## Phosphoadenosine phosphosulphate reductase domain-containing protein (PA2127) in Pseudomonas aeruginosa

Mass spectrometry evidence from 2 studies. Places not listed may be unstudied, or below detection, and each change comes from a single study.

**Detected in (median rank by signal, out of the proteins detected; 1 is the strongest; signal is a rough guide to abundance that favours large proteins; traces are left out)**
- cultured cells: rank 2000 of 2800 (1 study)
- cultured cells (Pseudomonas aeruginosa with Pseudomonas phage WCHPA-P1): rank 2300 of 3400 (1 study)

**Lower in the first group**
- Pseudomonas aeruginosa cultured in LB medium to early stationary phase; oxaborole-resistant mutant 5 vs wild type: 1.6-fold (n=4)